# Proteins of microdissected histologically healthy acinar pancreas adjacent to human pancreatic ductal adenocarcinoma (rows 1–491 of 2457)

Regions of histologically healthy exocrine pancreas were microdissected from formalin-fixed, paraffin-embedded surgical specimens of untreated pancreatic ductal adenocarcinoma. These regions lie in the same resected organ as the tumour. Acinar cells make and secrete the digestive enzymes of pancreatic juice.

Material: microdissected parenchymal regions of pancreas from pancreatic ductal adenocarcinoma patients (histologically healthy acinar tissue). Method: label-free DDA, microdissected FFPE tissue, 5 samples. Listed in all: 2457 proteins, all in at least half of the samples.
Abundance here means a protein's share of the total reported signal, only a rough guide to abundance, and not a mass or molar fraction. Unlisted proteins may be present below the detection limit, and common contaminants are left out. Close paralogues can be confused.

- KRT18 (Keratin, type I cytoskeletal 18): 3.5%
- COL1A2 (Collagen alpha-2(I) chain): 3.4%
- H4C1 (Histone H4): 3.4%
- COL1A1 (Collagen alpha-1(I) chain): 2.8%
- PNLIP (Pancreatic triacylglycerol lipase): 2.3%
- CPA1 (Carboxypeptidase A1): 2.2%
- CPB1 (Carboxypeptidase B): 1.9%
- VIM (Vimentin): 1.9%
- ACTB (Actin, cytoplasmic 1): 1.7%
- HBA1 (Hemoglobin subunit alpha): 1.4%
- MYH9 (Myosin-9): 1.3%
- ANXA4 (Annexin A4): 1.3%
- P4HB (Protein disulfide-isomerase): 1%
- DSP (Desmoplakin): 0.97%
- GATM (Glycine amidinotransferase, mitochondrial): 0.96%
- ANXA2 (Annexin A2): 0.92%
- HSPA5 (Endoplasmic reticulum chaperone BiP): 0.87%
- AHNAK (Neuroblast differentiation-associated protein AHNAK): 0.82%
- EEF1A1 (Elongation factor 1-alpha 1): 0.79%
- HSP90B1 (Endoplasmin): 0.75%
- CEL (Bile salt-activated lipase): 0.72%
- RRBP1 (Ribosome-binding protein 1): 0.57%
- ANXA5 (Annexin A5): 0.55%
- PDIA3 (Protein disulfide-isomerase A3): 0.53%
- ENO1 (Alpha-enolase): 0.53%
- GAPDH (Glyceraldehyde-3-phosphate dehydrogenase): 0.52%
- RPS27A (Ubiquitin-ribosomal protein eS31 fusion protein): 0.5%
- ATP5F1A (ATP synthase F(1) complex subunit alpha, mitochondrial): 0.5%
- ATP5F1B (ATP synthase F(1) complex subunit beta, mitochondrial): 0.5%
- EEF2 (Elongation factor 2): 0.49%
- H2BC18 (Histone H2B type 2-F): 0.47%
- PDIA2 (Protein disulfide-isomerase A2): 0.45%
- PPIB (Peptidyl-prolyl cis-trans isomerase B): 0.44%
- AMY2A (Pancreatic alpha-amylase): 0.44%
- HBB (Hemoglobin subunit beta): 0.44%
- HNRNPA2B1 (Heterogeneous nuclear ribonucleoproteins A2/B1): 0.43%
- RPS3 (Small ribosomal subunit protein uS3): 0.42%
- HP1BP3 (Heterochromatin protein 1-binding protein 3): 0.41%
- FLNA (Filamin-A): 0.4%
- RPS4X (Small ribosomal subunit protein eS4, X isoform): 0.39%
- COL3A1 (Collagen alpha-1(III) chain): 0.39%
- PHB1 (Prohibitin 1): 0.39%
- TKT (Transketolase): 0.38%
- H3-3A (Histone H3.3): 0.37%
- COL6A2 (Collagen alpha-2(VI) chain): 0.36%
- ACTN1 (Alpha-actinin-1): 0.35%
- TUBA1A (Tubulin alpha-1A chain): 0.33%
- SPTBN1 (Spectrin beta chain, non-erythrocytic 1): 0.33%
- KRT19 (Keratin, type I cytoskeletal 19): 0.32%
- TPI1 (Triosephosphate isomerase): 0.32%
- PGK1 (Phosphoglycerate kinase 1): 0.31%
- CELA3A (Chymotrypsin-like elastase family member 3A): 0.31%
- DLST (Dihydrolipoyllysine-residue succinyltransferase component of 2-oxoglutarate dehydrogenase complex, mitochondrial): 0.3%
- CALD1 (Caldesmon): 0.3%
- ACTN4 (Alpha-actinin-4): 0.3%
- CANX (Calnexin): 0.3%
- CLTC (Clathrin heavy chain 1): 0.3%
- HNRNPK (Heterogeneous nuclear ribonucleoprotein K): 0.3%
- CPA2 (Carboxypeptidase A2): 0.3%
- HSPB1 (Heat shock protein beta-1): 0.29%
- JUP (Junction plakoglobin): 0.29%
- GANAB (Neutral alpha-glucosidase AB): 0.29%
- MSN (Moesin): 0.29%
- RPL6 (Large ribosomal subunit protein eL6): 0.28%
- CTRC (Chymotrypsin-C): 0.28%
- H1-2 (Histone H1.2): 0.27%
- YWHAZ (14-3-3 protein zeta/delta): 0.27%
- PPIA (Peptidyl-prolyl cis-trans isomerase A): 0.26%
- MDH2 (Malate dehydrogenase, mitochondrial): 0.25%
- C3 (Complement C3): 0.25%
- HSPA9 (Stress-70 protein, mitochondrial): 0.25%
- ALDOA (Fructose-bisphosphate aldolase A): 0.25%
- COL6A1 (Collagen alpha-1(VI) chain): 0.23%
- DYNC1H1 (Cytoplasmic dynein 1 heavy chain 1): 0.23%
- CELA2A (Chymotrypsin-like elastase family member 2A): 0.23%
- HSPG2 (Basement membrane-specific heparan sulfate proteoglycan core protein): 0.22%
- COPA (Coatomer subunit alpha): 0.22%
- NCL (Nucleolin): 0.22%
- VCL (Vinculin): 0.22%
- ANXA6 (Annexin A6): 0.22%
- VCP (Transitional endoplasmic reticulum ATPase): 0.21%
- GSN (Gelsolin): 0.21%
- PDCD6IP (Programmed cell death 6-interacting protein): 0.21%
- PEBP1 (Phosphatidylethanolamine-binding protein 1): 0.21%
- RPS18 (Small ribosomal subunit protein uS13): 0.2%
- PDIA4 (Protein disulfide-isomerase A4): 0.2%
- RACK1 (Small ribosomal subunit protein RACK1): 0.2%
- PDIA6 (Protein disulfide-isomerase A6): 0.2%
- CALR (Calreticulin): 0.2%
- HSPD1 (60 kDa heat shock protein, mitochondrial): 0.19%
- HSP90AA1 (Heat shock protein HSP 90-alpha): 0.19%
- CLU (Clusterin): 0.19%
- FLNB (Filamin-B): 0.19%
- ALDH1A1 (Aldehyde dehydrogenase 1A1): 0.19%
- EEF1G (Elongation factor 1-gamma): 0.18%
- SND1 (Staphylococcal nuclease domain-containing protein 1): 0.18%
- SEC61A1 (Protein transport protein Sec61 subunit alpha isoform 1): 0.18%
- S100A6 (Protein S100-A6): 0.17%
- COL4A2 (Collagen alpha-2(IV) chain): 0.17%
- RPLP0 (Large ribosomal subunit protein uL10): 0.17%
- HSPA8 (Heat shock cognate 71 kDa protein): 0.17%
- PHGDH (D-3-phosphoglycerate dehydrogenase): 0.17%
- S100A11 (Protein S100-A11): 0.17%
- GPI (Glucose-6-phosphate isomerase): 0.17%
- GSTP1 (Glutathione S-transferase P): 0.17%
- TLN1 (Talin-1): 0.17%
- TAGLN2 (Transgelin-2): 0.17%
- RPN1 (Dolichyl-diphosphooligosaccharide--protein glycosyltransferase subunit 1): 0.17%
- YWHAE (14-3-3 protein epsilon): 0.16%
- KARS1 (Lysine--tRNA ligase): 0.16%
- RPSA (Small ribosomal subunit protein uS2): 0.16%
- PFN1 (Profilin-1): 0.15%
- PGM1 (Phosphoglucomutase-1): 0.15%
- LMNB2 (Lamin-B2): 0.15%
- HNRNPM (Heterogeneous nuclear ribonucleoprotein M): 0.15%
- RPL13 (Large ribosomal subunit protein eL13): 0.15%
- HSP90AB1 (Heat shock protein HSP 90-beta): 0.15%
- CFL1 (Cofilin-1): 0.15%
- H1-0 (Histone H1.0): 0.15%
- PRDX2 (Peroxiredoxin-2): 0.15%
- RPS11 (Small ribosomal subunit protein uS17): 0.15%
- RPS3A (Small ribosomal subunit protein eS1): 0.14%
- IDH2 (Isocitrate dehydrogenase [NADP], mitochondrial): 0.14%
- TGM2 (Protein-glutamine gamma-glutamyltransferase 2): 0.14%
- SERPINA1 (Alpha-1-antitrypsin): 0.14%
- RPL15 (Large ribosomal subunit protein eL15): 0.14%
- PRDX4 (Peroxiredoxin-4): 0.14%
- RPL8 (Large ribosomal subunit protein uL2): 0.14%
- RPS9 (Small ribosomal subunit protein uS4): 0.14%
- CTSD (Cathepsin D): 0.13%
- PRDX1 (Peroxiredoxin-1): 0.13%
- APOA1 (Apolipoprotein A-I): 0.13%
- RPS14 (Small ribosomal subunit protein uS11): 0.13%
- ACAT1 (Acetyl-CoA acetyltransferase, mitochondrial): 0.13%
- NPM1 (Nucleophosmin): 0.13%
- UBA1 (Ubiquitin-like modifier-activating enzyme 1): 0.13%
- RPL7 (Large ribosomal subunit protein uL30): 0.13%
- LUM (Lumican): 0.12%
- FN1 (Fibronectin): 0.12%
- IQGAP1 (Ras GTPase-activating-like protein IQGAP1): 0.12%
- PRSS2 (Trypsin-2): 0.12%
- HDLBP (Vigilin): 0.12%
- HNRNPC (Heterogeneous nuclear ribonucleoproteins C1/C2): 0.12%
- SERPINB1 (Leukocyte elastase inhibitor): 0.12%
- ANXA1 (Annexin A1): 0.12%
- FTL (Ferritin light chain): 0.12%
- COL14A1 (Collagen alpha-1(XIV) chain): 0.12%
- SOD2 (Superoxide dismutase [Mn], mitochondrial): 0.12%
- FGA (Fibrinogen alpha chain): 0.12%
- RPS16 (Small ribosomal subunit protein uS9): 0.12%
- LAMC1 (Laminin subunit gamma-1): 0.12%
- TUFM (Elongation factor Tu, mitochondrial): 0.11%
- ATP1A1 (Sodium/potassium-transporting ATPase subunit alpha-1): 0.11%
- PHB2 (Prohibitin-2): 0.11%
- CAPG (Macrophage-capping protein): 0.11%
- TF (Serotransferrin): 0.11%
- RPS19 (Small ribosomal subunit protein eS19): 0.11%
- PRDX3 (Thioredoxin-dependent peroxide reductase, mitochondrial): 0.11%
- LCP1 (Plastin-2): 0.11%
- LAMB1 (Laminin subunit beta-1): 0.11%
- RPS7 (Small ribosomal subunit protein eS7): 0.11%
- CAT (Catalase): 0.11%
- EPHX1 (Epoxide hydrolase 1): 0.11%
- PNLIPRP2 (Pancreatic lipase-related protein 2): 0.11%
- LMF2 (Lipase maturation factor 2): 0.11%
- HNRNPA1 (Heterogeneous nuclear ribonucleoprotein A1): 0.11%
- HNRNPU (Heterogeneous nuclear ribonucleoprotein U): 0.1%
- HADHA (Trifunctional enzyme subunit alpha, mitochondrial): 0.1%
- RPS2 (Small ribosomal subunit protein uS5): 0.1%
- DPP3 (Dipeptidyl peptidase 3): 0.1%
- RPS6 (Small ribosomal subunit protein eS6): 0.1%
- RPL7A (Large ribosomal subunit protein eL8): 0.1%
- SFPQ (Splicing factor, proline- and glutamine-rich): 0.1%
- HYOU1 (Hypoxia up-regulated protein 1): 0.099%
- STT3A (Dolichyl-diphosphooligosaccharide--protein glycosyltransferase subunit STT3A): 0.098%
- RPS10 (Small ribosomal subunit protein eS10): 0.098%
- LDHB (L-lactate dehydrogenase B chain): 0.098%
- MYL6 (Myosin light polypeptide 6): 0.097%
- HADHB (Trifunctional enzyme subunit beta, mitochondrial): 0.097%
- RPL31 (Large ribosomal subunit protein eL31): 0.096%
- WDR1 (WD repeat-containing protein 1): 0.095%
- RPL5 (Large ribosomal subunit protein uL18): 0.094%
- RPN2 (Dolichyl-diphosphooligosaccharide--protein glycosyltransferase subunit 2): 0.094%
- RPL35 (Large ribosomal subunit protein uL29): 0.093%
- RPS13 (Small ribosomal subunit protein uS15): 0.092%
- ABAT (4-aminobutyrate aminotransferase, mitochondrial): 0.092%
- MVP (Major vault protein): 0.092%
- RPL35A (Large ribosomal subunit protein eL33): 0.091%
- ACO2 (Aconitate hydratase, mitochondrial): 0.091%
- DHX9 (ATP-dependent RNA helicase A): 0.089%
- ERP27 (Endoplasmic reticulum resident protein 27): 0.088%
- AKR1A1 (Aldo-keto reductase family 1 member A1): 0.087%
- RPL3 (Large ribosomal subunit protein uL3): 0.087%
- LAMA5 (Laminin subunit alpha-5): 0.085%
- LDHA (L-lactate dehydrogenase A chain): 0.083%
- TUBB4B (Tubulin beta-4B chain): 0.083%
- PRDX6 (Peroxiredoxin-6): 0.083%
- S100A9 (Protein S100-A9): 0.082%
- EIF5A (Eukaryotic translation initiation factor 5A-1): 0.082%
- SSR4 (Translocon-associated protein subunit delta): 0.081%
- TAGLN (Transgelin): 0.081%
- EIF4G1 (Eukaryotic translation initiation factor 4 gamma 1): 0.08%
- GDI2 (Rab GDP dissociation inhibitor beta): 0.08%
- RPS8 (Small ribosomal subunit protein eS8): 0.08%
- AHCY (Adenosylhomocysteinase): 0.079%
- GP2 (Pancreatic secretory granule membrane major glycoprotein GP2): 0.079%
- S100A8 (Protein S100-A8): 0.078%
- REG1A (Lithostathine-1-alpha): 0.078%
- IGHA1 (Immunoglobulin heavy constant alpha 1): 0.078%
- CNDP2 (Cytosolic non-specific dipeptidase): 0.078%
- EMILIN1 (EMILIN-1): 0.077%
- CKAP4 (Cytoskeleton-associated protein 4): 0.077%
- IDH1 (Isocitrate dehydrogenase [NADP] cytoplasmic): 0.076%
- HNRNPA3 (Heterogeneous nuclear ribonucleoprotein A3): 0.075%
- LMNB1 (Lamin-B1): 0.075%
- ALDH9A1 (4-trimethylaminobutyraldehyde dehydrogenase): 0.075%
- RPS25 (Small ribosomal subunit protein eS25): 0.074%
- DPYSL2 (Dihydropyrimidinase-related protein 2): 0.073%
- RPL18 (Large ribosomal subunit protein eL18): 0.073%
- RPL4 (Large ribosomal subunit protein uL4): 0.073%
- RPL12 (Large ribosomal subunit protein uL11): 0.073%
- PGAM1 (Phosphoglycerate mutase 1): 0.073%
- CCT8 (T-complex protein 1 subunit theta): 0.072%
- RPL23A (Large ribosomal subunit protein uL23): 0.071%
- ACLY (ATP-citrate synthase): 0.071%
- PRKDC (DNA-dependent protein kinase catalytic subunit): 0.071%
- TUBA4A (Tubulin alpha-4A chain): 0.071%
- RAN (GTP-binding nuclear protein Ran): 0.071%
- AARS1 (Alanine--tRNA ligase, cytoplasmic): 0.07%
- LASP1 (LIM and SH3 domain protein 1): 0.07%
- VCAN (Versican core protein): 0.07%
- PSME2 (Proteasome activator complex subunit 2): 0.07%
- DDOST (Dolichyl-diphosphooligosaccharide--protein glycosyltransferase 48 kDa subunit): 0.069%
- SLC25A3 (Solute carrier family 25 member 3): 0.069%
- LAMA2 (Laminin subunit alpha-2): 0.068%
- TPM3 (Tropomyosin alpha-3 chain): 0.068%
- XRCC6 (X-ray repair cross-complementing protein 6): 0.068%
- RPL22 (Large ribosomal subunit protein eL22): 0.068%
- SEC31A (Protein transport protein Sec31A): 0.067%
- GLUD1 (Glutamate dehydrogenase 1, mitochondrial): 0.067%
- DDX3X (ATP-dependent RNA helicase DDX3X): 0.066%
- NID1 (Nidogen-1): 0.066%
- MYH14 (Myosin-14): 0.066%
- GOT2 (Aspartate aminotransferase, mitochondrial): 0.066%
- COL12A1 (Collagen alpha-1(XII) chain): 0.066%
- TUBB (Tubulin beta chain): 0.065%
- EIF3A (Eukaryotic translation initiation factor 3 subunit A): 0.065%
- YWHAB (14-3-3 protein beta/alpha): 0.065%
- CPE (Carboxypeptidase E): 0.065%
- NPEPPS (Puromycin-sensitive aminopeptidase): 0.065%
- TPM4 (Tropomyosin alpha-4 chain): 0.064%
- RPL34 (Large ribosomal subunit protein eL34): 0.064%
- PARK7 (Parkinson disease protein 7): 0.064%
- PML (Protein PML): 0.063%
- CAPN1 (Calpain-1 catalytic subunit): 0.062%
- RPL18A (Large ribosomal subunit protein eL20): 0.062%
- ACADVL (Very long-chain specific acyl-CoA dehydrogenase, mitochondrial): 0.061%
- ALDH1L2 (Mitochondrial 10-formyltetrahydrofolate dehydrogenase): 0.061%
- EZR (Ezrin): 0.061%
- HNRNPUL2 (Heterogeneous nuclear ribonucleoprotein U-like protein 2): 0.061%
- CRYZ (Quinone oxidoreductase): 0.061%
- STAT1 (Signal transducer and activator of transcription 1-alpha/beta): 0.06%
- FABP5 (Fatty acid-binding protein 5): 0.06%
- TXN (Thioredoxin): 0.06%
- H1-5 (Histone H1.5): 0.059%
- MT-CO2 (Cytochrome c oxidase subunit 2): 0.059%
- CCT3 (T-complex protein 1 subunit gamma): 0.059%
- RPL13A (Large ribosomal subunit protein uL13): 0.059%
- RPS28 (Small ribosomal subunit protein eS28): 0.059%
- SERPINH1 (Serpin H1): 0.058%
- RPL28 (Large ribosomal subunit protein eL28): 0.058%
- VARS1 (Valine--tRNA ligase): 0.058%
- CS (Citrate synthase, mitochondrial): 0.057%
- HSPA1B (Heat shock 70 kDa protein 1B): 0.057%
- RPS23 (Small ribosomal subunit protein uS12): 0.057%
- LYZ (Lysozyme C): 0.057%
- CALM3 (Calmodulin-3): 0.056%
- MYH10 (Myosin-10): 0.056%
- TXNDC5 (Thioredoxin domain-containing protein 5): 0.056%
- RAB11B (Ras-related protein Rab-11B): 0.055%
- ALDH2 (Aldehyde dehydrogenase, mitochondrial): 0.055%
- EPRS1 (Bifunctional glutamate/proline--tRNA ligase): 0.055%
- ARG1 (Arginase-1): 0.055%
- ACTR2 (Actin-related protein 2): 0.055%
- TGFBI (Transforming growth factor-beta-induced protein ig-h3): 0.054%
- TALDO1 (Transaldolase): 0.054%
- IMMT (MICOS complex subunit MIC60): 0.054%
- TCP1 (T-complex protein 1 subunit alpha): 0.054%
- FGG (Fibrinogen gamma chain): 0.054%
- LMAN1 (Protein ERGIC-53): 0.054%
- RPS20 (Small ribosomal subunit protein uS10): 0.054%
- PRSS3 (Trypsin-3): 0.053%
- H2AZ1 (Histone H2A.Z): 0.053%
- CTRB2 (Chymotrypsinogen B2): 0.053%, detected in 4 of 5
- FGB (Fibrinogen beta chain): 0.053%
- PKM (Pyruvate kinase PKM): 0.053%
- ITIH2 (Inter-alpha-trypsin inhibitor heavy chain H2): 0.053%
- ARF3 (ADP-ribosylation factor 3): 0.052%
- ITGAV (Integrin alpha-V): 0.052%
- TMEM109 (Voltage-gated monoatomic cation channel TMEM109): 0.052%
- HSD17B10 (3-hydroxyacyl-CoA dehydrogenase type-2): 0.051%
- TBCB (Tubulin-folding cofactor B): 0.05%
- SRSF1 (Serine/arginine-rich splicing factor 1): 0.05%
- MYH11 (Myosin-11): 0.05%
- TMEM97 (Sigma intracellular receptor 2): 0.05%
- POTEKP (Putative beta-actin-like protein 3): 0.05%
- NID2 (Nidogen-2): 0.05%
- IQGAP2 (Ras GTPase-activating-like protein IQGAP2): 0.049%
- PSMB2 (Proteasome subunit beta type-2): 0.049%
- DARS1 (Aspartate--tRNA ligase, cytoplasmic): 0.049%
- NUMA1 (Nuclear mitotic apparatus protein 1): 0.049%
- LRRC59 (Leucine-rich repeat-containing protein 59): 0.049%
- CCT2 (T-complex protein 1 subunit beta): 0.048%
- KPNB1 (Importin subunit beta-1): 0.048%
- YWHAG (14-3-3 protein gamma): 0.048%
- A2M (Alpha-2-macroglobulin): 0.048%
- BCAP31 (B-cell receptor-associated protein 31): 0.048%
- ATP2A2 (Sarcoplasmic/endoplasmic reticulum calcium ATPase 2): 0.048%
- CCT6A (T-complex protein 1 subunit zeta): 0.047%
- ACO1 (Cytoplasmic aconitate hydratase): 0.047%
- PRELP (Prolargin): 0.047%
- YWHAQ (14-3-3 protein theta): 0.047%, detected in 4 of 5
- ARHGAP1 (Rho GTPase-activating protein 1): 0.047%
- UQCRC2 (Cytochrome b-c1 complex subunit 2, mitochondrial): 0.047%
- SEPTIN7 (Septin-7): 0.046%
- CAND1 (Cullin-associated NEDD8-dissociated protein 1): 0.046%
- ANXA11 (Annexin A11): 0.046%
- ITIH1 (Inter-alpha-trypsin inhibitor heavy chain H1): 0.046%
- AZGP1 (Zinc-alpha-2-glycoprotein): 0.046%
- ANXA7 (Annexin A7): 0.046%
- CYB5R3 (NADH-cytochrome b5 reductase 3): 0.046%
- CLIC1 (Chloride intracellular channel protein 1): 0.046%
- HMGB1 (High mobility group protein B1): 0.046%
- MYO1D (Unconventional myosin-Id): 0.045%
- P0DOX5 (Immunoglobulin gamma-1 heavy chain): 0.045%
- TTR (Transthyretin): 0.045%
- PPP2R1A (Serine/threonine-protein phosphatase 2A 65 kDa regulatory subunit A alpha isoform): 0.045%
- GSDMA (Gasdermin-A): 0.045%
- VDAC2 (Non-selective voltage-gated ion channel VDAC2): 0.045%
- ACTR3 (Actin-related protein 3): 0.045%
- SERPINA3 (Alpha-1-antichymotrypsin): 0.045%
- ARF4 (ADP-ribosylation factor 4): 0.044%
- HNRNPL (Heterogeneous nuclear ribonucleoprotein L): 0.044%
- IGLC2 (Immunoglobulin lambda constant 2): 0.044%
- PARP1 (Poly [ADP-ribose] polymerase 1): 0.044%
- RPL19 (Large ribosomal subunit protein eL19): 0.044%
- PKP1 (Plakophilin-1): 0.044%
- HNRNPF (Heterogeneous nuclear ribonucleoprotein F): 0.043%
- HSPE1 (10 kDa heat shock protein, mitochondrial): 0.043%
- PRKCSH (Glucosidase 2 subunit beta): 0.043%
- ACAA2 (3-ketoacyl-CoA thiolase, mitochondrial): 0.043%
- CAPZB (F-actin-capping protein subunit beta): 0.043%
- ILF3 (Interleukin enhancer-binding factor 3): 0.043%
- LRPPRC (Leucine-rich PPR motif-containing protein, mitochondrial): 0.043%
- DECR1 (2,4-dienoyl-CoA reductase [(3E)-enoyl-CoA-producing], mitochondrial): 0.042%
- RPL23 (Large ribosomal subunit protein uL14): 0.042%
- RPL9 (Large ribosomal subunit protein uL6): 0.042%
- EEF1B2 (Elongation factor 1-beta): 0.042%
- LTF (Lactotransferrin): 0.042%
- XRCC5 (X-ray repair cross-complementing protein 5): 0.042%
- RPL27 (Large ribosomal subunit protein eL27): 0.042%
- CCT5 (T-complex protein 1 subunit epsilon): 0.042%
- CCT4 (T-complex protein 1 subunit delta): 0.041%
- EIF4H (Eukaryotic translation initiation factor 4H): 0.041%
- PSME1 (Proteasome activator complex subunit 1): 0.041%
- PRDX5 (Peroxiredoxin-5, mitochondrial): 0.041%
- PSMA1 (Proteasome subunit alpha type-1): 0.041%
- STIP1 (Stress-induced-phosphoprotein 1): 0.041%
- LTA4H (Leukotriene A-4 hydrolase): 0.041%
- PNP (Purine nucleoside phosphorylase): 0.041%
- MUC5AC (Mucin-5AC): 0.04%
- H2BC20P (Putative histone H2B type 2-C): 0.04%
- EIF4A1 (Eukaryotic initiation factor 4A-I): 0.04%
- TMED10 (Transmembrane emp24 domain-containing protein 10): 0.04%
- SERBP1 (SERPINE1 mRNA-binding protein 1): 0.04%
- PGD (6-phosphogluconate dehydrogenase, decarboxylating): 0.04%
- PTBP1 (Polypyrimidine tract-binding protein 1): 0.04%
- CAP1 (Adenylyl cyclase-associated protein 1): 0.04%
- GSTA2 (Glutathione S-transferase A2): 0.04%
- ANXA3 (Annexin A3): 0.04%
- DPT (Dermatopontin): 0.04%
- MTHFD1 (C-1-tetrahydrofolate synthase, cytoplasmic): 0.04%
- RARS1 (Arginine--tRNA ligase, cytoplasmic): 0.04%
- DNAJB11 (DnaJ homolog subfamily B member 11): 0.04%
- COPB1 (Coatomer subunit beta): 0.039%
- ARCN1 (Coatomer subunit delta): 0.039%
- YWHAH (14-3-3 protein eta): 0.039%
- RPL27A (Large ribosomal subunit protein uL15): 0.039%
- COPG1 (Coatomer subunit gamma-1): 0.039%
- NSF (Vesicle-fusing ATPase): 0.039%
- DPYSL3 (Dihydropyrimidinase-related protein 3): 0.039%
- LGALS1 (Galectin-1): 0.039%
- LAP3 (Cytosol aminopeptidase): 0.039%
- PCBP1 (Poly(rC)-binding protein 1): 0.039%
- RAB14 (Ras-related protein Rab-14): 0.039%
- SEPTIN2 (Septin-2): 0.039%
- GFPT1 (Glutamine--fructose-6-phosphate aminotransferase [isomerizing] 1): 0.039%
- RPS15 (Small ribosomal subunit protein uS19): 0.038%
- DCN (Decorin): 0.038%
- SUCLG2 (Succinate--CoA ligase [GDP-forming] subunit beta, mitochondrial): 0.038%
- BLMH (Bleomycin hydrolase): 0.038%
- FKBP11 (Peptidyl-prolyl cis-trans isomerase FKBP11): 0.038%
- RPL17 (Large ribosomal subunit protein uL22): 0.038%
- USO1 (General vesicular transport factor p115): 0.038%
- MATR3 (Matrin-3): 0.038%
- PSMA7 (Proteasome subunit alpha type-7): 0.037%
- SARDH (Sarcosine dehydrogenase, mitochondrial): 0.037%
- NIBAN2 (Protein Niban 2): 0.037%
- COX4I1 (Cytochrome c oxidase subunit 4 isoform 1, mitochondrial): 0.037%
- IARS1 (Isoleucine--tRNA ligase, cytoplasmic): 0.037%
- OGDH (2-oxoglutarate dehydrogenase complex component E1): 0.037%
- SEC22B (Vesicle-trafficking protein SEC22b): 0.037%
- PA2G4 (Proliferation-associated protein 2G4): 0.037%
- RPS15A (Small ribosomal subunit protein uS8): 0.037%
- NONO (Non-POU domain-containing octamer-binding protein): 0.036%
- ILF2 (Interleukin enhancer-binding factor 2): 0.036%
- ALDH18A1 (Delta-1-pyrroline-5-carboxylate synthase): 0.036%
- ETFB (Electron transfer flavoprotein subunit beta): 0.036%
- COL18A1 (Collagen alpha-1(XVIII) chain): 0.036%
- LGALS4 (Galectin-4): 0.036%
- RPLP2 (Large ribosomal subunit protein P2): 0.036%
- COPB2 (Coatomer subunit beta'): 0.036%
- SSR1 (Translocon-associated protein subunit alpha): 0.035%
- COTL1 (Coactosin-like protein): 0.035%
- PTGIS (Prostacyclin synthase): 0.035%
- MAP4 (Microtubule-associated protein 4): 0.035%
- UGP2 (UTP--glucose-1-phosphate uridylyltransferase): 0.034%
- RPS24 (Small ribosomal subunit protein eS24): 0.034%
- IGKC (Immunoglobulin kappa constant): 0.034%
- ATP5PO (ATP synthase peripheral stalk subunit OSCP, mitochondrial): 0.034%
- PSMB6 (Proteasome subunit beta type-6): 0.034%
- CCT7 (T-complex protein 1 subunit eta): 0.034%
- RPL29 (Large ribosomal subunit protein eL29): 0.033%
- ALDH6A1 (Methylmalonate-semialdehyde/malonate-semialdehyde dehydrogenase [acylating], mitochondrial): 0.033%
- SAMHD1 (Deoxynucleoside triphosphate triphosphohydrolase SAMHD1): 0.033%
- RPL14 (Large ribosomal subunit protein eL14): 0.033%
- ITGB1 (Integrin beta-1): 0.033%
- RAB7A (Ras-related protein Rab-7a): 0.033%
- ABHD14B (Putative protein-lysine deacylase ABHD14B): 0.033%
- CTNNA1 (Catenin alpha-1): 0.033%
- SNRNP70 (U1 small nuclear ribonucleoprotein 70 kDa): 0.033%
- RAD23B (UV excision repair protein RAD23 homolog B): 0.032%
- HP (Haptoglobin): 0.032%
- CA2 (Carbonic anhydrase 2): 0.032%
- H2AC21 (Histone H2A type 2-B): 0.032%
- PALLD (Palladin): 0.032%
- KCTD12 (BTB/POZ domain-containing protein KCTD12): 0.032%
- ECH1 (Delta(3,5)-Delta(2,4)-dienoyl-CoA isomerase, mitochondrial): 0.032%
- SHMT2 (Serine hydroxymethyltransferase, mitochondrial): 0.032%
- PPL (Periplakin): 0.032%
- MDH1 (Malate dehydrogenase, cytoplasmic): 0.032%
- PABPC1 (Polyadenylate-binding protein 1): 0.032%
- EIF4A2 (Eukaryotic initiation factor 4A-II): 0.032%
- VPS35 (Vacuolar protein sorting-associated protein 35): 0.032%
- CYCS (Cytochrome c): 0.032%
- RPL10A (Large ribosomal subunit protein uL1): 0.031%
- ARHGDIA (Rho GDP-dissociation inhibitor 1): 0.031%
- TYMP (Thymidine phosphorylase): 0.031%
- BLVRB (Flavin reductase (NADPH)): 0.031%
- HNRNPA0 (Heterogeneous nuclear ribonucleoprotein A0): 0.031%
- LAMB2 (Laminin subunit beta-2): 0.031%
- ADH1B (All-trans-retinol dehydrogenase [NAD(+)] ADH1B): 0.031%
- RCN3 (Reticulocalbin-3): 0.031%
- UGGT1 (UDP-glucose:glycoprotein glucosyltransferase 1): 0.031%
- EFHD2 (EF-hand domain-containing protein D2): 0.031%
- LGALS3 (Galectin-3): 0.031%
- OLA1 (Obg-like ATPase 1): 0.031%
- HADH (Hydroxyacyl-coenzyme A dehydrogenase, mitochondrial): 0.031%
- SNRNP200 (U5 small nuclear ribonucleoprotein 200 kDa helicase): 0.03%
- ZNF185 (Zinc finger protein 185): 0.03%
- RPL21 (Large ribosomal subunit protein eL21): 0.03%
- RPL11 (Large ribosomal subunit protein uL5): 0.03%
- SEC61B (Protein transport protein Sec61 subunit beta): 0.03%
- FTH1 (Ferritin heavy chain): 0.03%
- VDAC1 (Non-selective voltage-gated ion channel VDAC1): 0.03%
- GSTO1 (Glutathione S-transferase omega-1): 0.03%
- DDX1 (ATP-dependent RNA helicase DDX1): 0.03%
- UGDH (UDP-glucose 6-dehydrogenase): 0.03%
- SEC23B (Protein transport protein Sec23B): 0.03%
- APCS (Serum amyloid P-component): 0.03%
- EEF1D (Elongation factor 1-delta): 0.029%
- PSMB5 (Proteasome subunit beta type-5): 0.029%
- DLD (Dihydrolipoyl dehydrogenase, mitochondrial): 0.029%
- TARS1 (Threonine--tRNA ligase 1, cytoplasmic): 0.029%
- DDT (D-dopachrome decarboxylase): 0.029%
- SRSF2 (Serine/arginine-rich splicing factor 2): 0.029%
- BGN (Biglycan): 0.029%
- APEX1 (DNA repair nuclease/redox regulator APEX1): 0.029%
- PCK2 (Phosphoenolpyruvate carboxykinase [GTP], mitochondrial): 0.028%
- LMAN2 (Vesicular integral-membrane protein VIP36): 0.028%
- QARS1 (Glutamine--tRNA ligase): 0.028%

Digestive enzymes such as pancreatic lipase, carboxypeptidases A1 and B, bile salt-activated lipase and amylase rank high, alongside the ER folding machinery (BiP, endoplasmin, protein disulfide-isomerases) that acinar secretion depends on. Collagen I, vimentin and hemoglobin are also prominent, and collagen I even outranks the acinar enzymes, so the dissected regions contain substantial interstitial connective tissue and blood as well as acinar cells.